# TG 18:1_18:1_22:2

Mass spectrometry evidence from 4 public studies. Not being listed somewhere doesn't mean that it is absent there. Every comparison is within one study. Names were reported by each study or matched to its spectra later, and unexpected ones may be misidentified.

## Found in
• Abram cells (Canis lupus familiaris) — 1 study
• Angus cells (Canis lupus familiaris) — 1 study
• C2 cells (Canis lupus familiaris) — 1 study
• CML6M cells (Canis lupus familiaris) — 1 study
• CMT12 cells (Canis lupus familiaris) — 1 study
• CMT27 cells (Canis lupus familiaris) — 1 study
• D17 cells (Canis lupus familiaris) — 1 study
• Den-HSA cells (Canis lupus familiaris) — 1 study
• Gracie cells (Canis lupus familiaris) — 1 study
• HMPOS cells (Canis lupus familiaris) — 1 study
• Jones cells (Canis lupus familiaris) — 1 study
• Moresco cells (Canis lupus familiaris) — 1 study
• OSA8 cells (Canis lupus familiaris) — 1 study
• Yamane cells (Canis lupus familiaris) — 1 study
• bone (Homo sapiens) — 1 study
• Hep3B cells (Homo sapiens) — 1 study

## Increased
• primary human subcutaneous white preadipocytes expanded in culture and differentiated into adipocytes; 3 days after induction of differentiation vs preadipocytes: 3.6-fold (n=3)